**P4H10 (Probable prolyl 4-hydroxylase 10), Arabidopsis thaliana**

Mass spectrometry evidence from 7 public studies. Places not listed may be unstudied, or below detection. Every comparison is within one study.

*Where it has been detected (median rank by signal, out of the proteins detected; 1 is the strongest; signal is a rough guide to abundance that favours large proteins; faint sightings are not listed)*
whole plant — #2700 of 10000 (1 study)
mature pollen — #2000 of 3700 (1 study)
seed — #3600 of 7800 (1 study)
cell suspension culture — #3200 of 4800 (1 study)
root — #4400 of 7800 (2 studies, 3800 to 5100)

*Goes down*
seeds of Arabidopsis thaliana accession Col-0 | imbibed (48 h) vs after-ripened seeds, monosomal fraction | 3.9× (n=3)
seeds of Arabidopsis thaliana accession Cvi-0 | imbibed (48 h) vs after-ripened seeds, monosomal fraction | 3.3× (n=3)